== Protein content of distal colon biopsies from children with and without ulcerative colitis [1-223 of 1567] ==

Mucosal biopsies were taken from the distal colon of treatment-naïve children with and without ulcerative colitis and analysed by label-free mass spectrometry. In ulcerative colitis, inflammation typically starts in the rectum and distal colon, so some of these biopsies come from actively inflamed tissue.

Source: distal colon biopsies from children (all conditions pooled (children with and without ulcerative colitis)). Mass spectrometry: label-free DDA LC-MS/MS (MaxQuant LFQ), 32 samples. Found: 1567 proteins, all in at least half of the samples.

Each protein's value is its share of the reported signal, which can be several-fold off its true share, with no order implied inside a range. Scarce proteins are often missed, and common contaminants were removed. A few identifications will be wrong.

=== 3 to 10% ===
gene_name	accession	description
ACTG1	P63261	Actin, cytoplasmic 2
ALB	P02768	Albumin
H2BC12/H2BC12L	O60814	Histone H2B type 1-K
H4C1	P62805	Histone H4

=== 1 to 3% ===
gene_name	protein_id	protein_name
H2AC14/H2AC12/H2AJ/…	Q99878	Histone H2A type 1-J
H3C15/H3-4/H3C1/…	Q71DI3	Histone H3.2
HBA1	P69905	Hemoglobin subunit alpha
HBB	P68871	Hemoglobin subunit beta
IGHA1	P01876	Immunoglobulin heavy constant alpha 1
KRT8	P05787	Keratin, type II cytoskeletal 8
VIM	P08670	Vimentin

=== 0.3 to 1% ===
gene	protein_id	protein_name
AGR2	O95994	Anterior gradient protein 2 homolog
ALDOA	P04075	Fructose-bisphosphate aldolase A
ANXA2/ANXA2P2	P07355	Annexin A2
ATP5F1A	P25705	ATP synthase F(1) complex subunit alpha, mitochondrial
ATP5F1B	P06576	ATP synthase F(1) complex subunit beta, mitochondrial
CFL1	P23528	Cofilin-1
CLCA1	A8K7I4	Calcium-activated chloride channel regulator 1
COL6A3	P12111	Collagen alpha-3(VI) chain
DEFA3	P59666	Neutrophil defensin 3
EEF1A1P5/EEF1A1	Q5VTE0	Putative elongation factor 1-alpha-like 3
EEF2	P13639	Elongation factor 2
ENO1	P06733	Alpha-enolase
EPX	P11678	Eosinophil peroxidase
FCGBP	Q9Y6R7	IgGFc-binding protein
FLNA	P21333	Filamin-A
GAPDH	P04406	Glyceraldehyde-3-phosphate dehydrogenase
H1-4	P10412	Histone H1.4
HNRNPA2B1	P22626	Heterogeneous nuclear ribonucleoproteins A2/B1
HSP90B1	P14625	Endoplasmin
HSPA5	P11021	Endoplasmic reticulum chaperone BiP
HSPA8	P11142	Heat shock cognate 71 kDa protein
HSPD1	P10809	60 kDa heat shock protein, mitochondrial
IGHG1	P01857	Immunoglobulin heavy constant gamma 1
IGKC	P01834	Immunoglobulin kappa constant
IGLC3/IGLC2	P0DOY3	Immunoglobulin lambda constant 3
KRT18	P05783	Keratin, type I cytoskeletal 18
KRT19	P08727	Keratin, type I cytoskeletal 19
KRT20	P35900	Keratin, type I cytoskeletal 20
LGALS1	P09382	Galectin-1
LGALS4	P56470	Galectin-4
LMNA	P02545	Prelamin-A/C
MSN	P26038	Moesin
MUC2	Q02817	Mucin-2
MYH9	P35579	Myosin-9
PDIA3	P30101	Protein disulfide-isomerase A3
PGK1	P00558	Phosphoglycerate kinase 1
PLEC	Q15149	Plectin
PPIA	P62937	Peptidyl-prolyl cis-trans isomerase A
S100A6	P06703	Protein S100-A6
SLC25A5	P05141	ADP/ATP translocase 2
TPI1	P60174	Triosephosphate isomerase
TUBA1B/TUBA1A/TUBA1C/…	P68363	Tubulin alpha-1B chain
TUBB4B/TUBB4A	P68371	Tubulin beta-4B chain
YWHAZ	P63104	14-3-3 protein zeta/delta

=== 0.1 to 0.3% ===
gene	protein_id	protein
ACTC1/ACTA1	P68032	Actin, alpha cardiac muscle 1
ACTN4	O43707	Alpha-actinin-4
ALDH2	P05091	Aldehyde dehydrogenase, mitochondrial
ANXA1	P04083	Annexin A1
ANXA5	P08758	Annexin A5
ANXA6	P08133	Annexin A6
APOA1	P02647	Apolipoprotein A-I
ATP1A1	P05023	Sodium/potassium-transporting ATPase subunit alpha-1
CALM3/CALM2/CALM1	P0DP25	Calmodulin-3
CALR	P27797	Calreticulin
CAP1	Q01518	Adenylyl cyclase-associated protein 1
CLIC1	O00299	Chloride intracellular channel protein 1
CLTC	Q00610	Clathrin heavy chain 1
COL1A1	P02452	Collagen alpha-1(I) chain
COL1A2	P08123	Collagen alpha-2(I) chain
COL6A1	P12109	Collagen alpha-1(VI) chain
COL6A2	P12110	Collagen alpha-2(VI) chain
CORO1A	P31146	Coronin-1A
DSP	P15924	Desmoplakin
EEF1G	P26641	Elongation factor 1-gamma
EZR	P15311	Ezrin
FBN1	P35555	Fibrillin-1
FLNB	O75369	Filamin-B
GPI	P06744	Glucose-6-phosphate isomerase
GSN	P06396	Gelsolin
GSTP1	P09211	Glutathione S-transferase P
H1-0	P07305	Histone H1.0
H1-5	P16401	Histone H1.5
HADHA	P40939	Trifunctional enzyme subunit alpha, mitochondrial
HMGB1/HMGB1P1	P09429	High mobility group protein B1
HNRNPA1/HNRNPA1L3	P09651	Heterogeneous nuclear ribonucleoprotein A1
HNRNPC	P07910	Heterogeneous nuclear ribonucleoproteins C1/C2
HNRNPK	P61978	Heterogeneous nuclear ribonucleoprotein K
HNRNPM	P52272	Heterogeneous nuclear ribonucleoprotein M
HNRNPU	Q00839	Heterogeneous nuclear ribonucleoprotein U
HP/HPR	P00738	Haptoglobin
HSP90AA1	P07900	Heat shock protein HSP 90-alpha
HSP90AB1	P08238	Heat shock protein HSP 90-beta
HSPA1B/HSPA1A	P0DMV9	Heat shock 70 kDa protein 1B
HSPA9	P38646	Stress-70 protein, mitochondrial
HSPB1	P04792	Heat shock protein beta-1
HSPG2	P98160	Basement membrane-specific heparan sulfate proteoglycan core protein
LCP1	P13796	Plastin-2
LDHA	P00338	L-lactate dehydrogenase A chain
LDHB	P07195	L-lactate dehydrogenase B chain
LGALS3	P17931	Galectin-3
LMNB1	P20700	Lamin-B1
LTF	P02788	Lactotransferrin
MDH1	P40925	Malate dehydrogenase, cytoplasmic
MDH2	P40926	Malate dehydrogenase, mitochondrial
MPO	P05164	Myeloperoxidase
MVP	Q14764	Major vault protein
MYH11	P35749	Myosin-11
MYH14	Q7Z406	Myosin-14
MYL6	P60660	Myosin light polypeptide 6
NCL	P19338	Nucleolin
P4HB	P07237	Protein disulfide-isomerase
PCBP1	Q15365	Poly(rC)-binding protein 1
PDIA4	P13667	Protein disulfide-isomerase A4
PDIA6	Q15084	Protein disulfide-isomerase A6
PFN1	P07737	Profilin-1
PHB1	P35232	Prohibitin 1
PIGR	P01833	Polymeric immunoglobulin receptor
PKM	P14618	Pyruvate kinase PKM
POSTN	Q15063	Periostin
PPIB	P23284	Peptidyl-prolyl cis-trans isomerase B
PRDX1	Q06830	Peroxiredoxin-1
PRG2	P13727	Bone marrow proteoglycan
PRG3	Q9Y2Y8	Proteoglycan 3
PSME2	Q9UL46	Proteasome activator complex subunit 2
RAB1A	P62820	Ras-related protein Rab-1A
RAC2	P15153	Ras-related C3 botulinum toxin substrate 2
RNASE3	P12724	Eosinophil cationic protein
RPL3	P39023	Large ribosomal subunit protein uL3
RPL4	P36578	Large ribosomal subunit protein uL4
RPL7A	P62424	Large ribosomal subunit protein eL8
RPN1	P04843	Dolichyl-diphosphooligosaccharide--protein glycosyltransferase subunit 1
RPS2	P15880	Small ribosomal subunit protein uS5
RPS3A	P61247	Small ribosomal subunit protein eS1
RPS5	P46782	Small ribosomal subunit protein uS7
RPSA	P08865	Small ribosomal subunit protein uS2
RRBP1	Q9P2E9	Ribosome-binding protein 1
S100A11	P31949	Protein S100-A11
S100A8	P05109	Protein S100-A8
SERPINA1	P01009	Alpha-1-antitrypsin
SLC25A3	Q00325	Solute carrier family 25 member 3
SQOR	Q9Y6N5	Sulfide:quinone oxidoreductase, mitochondrial
TAGLN2	P37802	Transgelin-2
TALDO1	P37837	Transaldolase
TF	P02787	Serotransferrin
TKT	P29401	Transketolase
TLN1	Q9Y490	Talin-1
TPM3	P06753	Tropomyosin alpha-3 chain
TUBB	P07437	Tubulin beta chain
TXNDC5	Q8NBS9	Thioredoxin domain-containing protein 5
VCL	P18206	Vinculin
VCP	P55072	Transitional endoplasmic reticulum ATPase
VIL1	P09327	Villin-1

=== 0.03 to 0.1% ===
gene	accession	protein_name
A2M	P01023	Alpha-2-macroglobulin
AHNAK	Q09666	Neuroblast differentiation-associated protein AHNAK
ANXA4	P09525	Annexin A4
B2M	P61769	Beta-2-microglobulin
CA2	P00918	Carbonic anhydrase 2
COL14A1	Q05707	Collagen alpha-1(XIV) chain
COX5A	P20674	Cytochrome c oxidase subunit 5A, mitochondrial
COX5B	P10606	Cytochrome c oxidase subunit 5B, mitochondrial
CS	O75390	Citrate synthase, mitochondrial
CTSB	P07858	Cathepsin B
CTSD	P07339	Cathepsin D
CTSG	P08311	Cathepsin G
DCN	P07585	Decorin
DES	P17661	Desmin
DYNC1H1	Q14204	Cytoplasmic dynein 1 heavy chain 1
ERP29	P30040	Endoplasmic reticulum resident protein 29
ETHE1	O95571	Persulfide dioxygenase ETHE1, mitochondrial
FGA	P02671	Fibrinogen alpha chain
GANAB	Q14697	Neutral alpha-glucosidase AB
GDI2	P50395	Rab GDP dissociation inhibitor beta
GNB2	P62879	Guanine nucleotide-binding protein G(I)/G(S)/G(T) subunit beta-2
H1-2	P16403	Histone H1.2
H2BC11	P06899	Histone H2B type 1-J
HSPE1	P61604	10 kDa heat shock protein, mitochondrial
IDH2	P48735	Isocitrate dehydrogenase [NADP], mitochondrial
IGHA2	A0A0G2JMB2	Immunoglobulin heavy constant alpha 2 (A2m marker)
IGHG2	P01859	Immunoglobulin heavy constant gamma 2
IGHG3	P01860	Immunoglobulin heavy constant gamma 3
IQGAP1	P46940	Ras GTPase-activating-like protein IQGAP1
LASP1	Q14847	LIM and SH3 domain protein 1
MT-CO2	P00403	Cytochrome c oxidase subunit 2
NPM1	P06748	Nucleophosmin
PEBP1	P30086	Phosphatidylethanolamine-binding protein 1
PGAM1/PGAM2	P18669	Phosphoglycerate mutase 1
PHB2	Q99623	Prohibitin-2
PRDX2	P32119	Peroxiredoxin-2
PSME1	Q06323	Proteasome activator complex subunit 1
RACK1	P63244	Small ribosomal subunit protein RACK1
RAN	P62826	GTP-binding nuclear protein Ran
RPL11	P62913	Large ribosomal subunit protein uL5
RPL12	P30050	Large ribosomal subunit protein uL11
RPL13	P26373	Large ribosomal subunit protein eL13
RPL13A	P40429	Large ribosomal subunit protein uL13
RPL18	Q07020	Large ribosomal subunit protein eL18
RPL28	P46779	Large ribosomal subunit protein eL28
RPL34	P49207	Large ribosomal subunit protein eL34
RPL6	Q02878	Large ribosomal subunit protein eL6
RPL7	P18124	Large ribosomal subunit protein uL30
RPLP2	P05387	Large ribosomal subunit protein P2
RPS11	P62280	Small ribosomal subunit protein uS17
RPS13	P62277	Small ribosomal subunit protein uS15
RPS18	P62269	Small ribosomal subunit protein uS13
RPS19	P39019	Small ribosomal subunit protein eS19
RPS3	P23396	Small ribosomal subunit protein uS3
RPS4X/RPS4Y2	P62701	Small ribosomal subunit protein eS4, X isoform
RPS9	P46781	Small ribosomal subunit protein uS4
S100A9	P06702	Protein S100-A9
SELENBP1	Q13228	Methanethiol oxidase
SFN	P31947	14-3-3 protein sigma
SFPQ	P23246	Splicing factor, proline- and glutamine-rich
SPTBN1	Q01082	Spectrin beta chain, non-erythrocytic 1
TAGLN	Q01995	Transgelin
TGFBI	Q15582	Transforming growth factor-beta-induced protein ig-h3
TUFM	P49411	Elongation factor Tu, mitochondrial
UBA1	P22314	Ubiquitin-like modifier-activating enzyme 1
UQCRC1	P31930	Cytochrome b-c1 complex subunit 1, mitochondrial
VDAC1	P21796	Non-selective voltage-gated ion channel VDAC1
WDR1	O75083	WD repeat-containing protein 1
YWHAB	P31946	14-3-3 protein beta/alpha
YWHAE	P62258	14-3-3 protein epsilon

Alongside epithelial keratins and goblet-cell mucus proteins (MUC2, FCGBP, CLCA1), immunoglobulin A and G chains rank high, reflecting the plasma cells of the lamina propria. Neutrophil defensin 3 and eosinophil peroxidase point to granulocytes, which are more abundant in inflamed mucosa. Albumin and haemoglobin come from blood in the biopsy.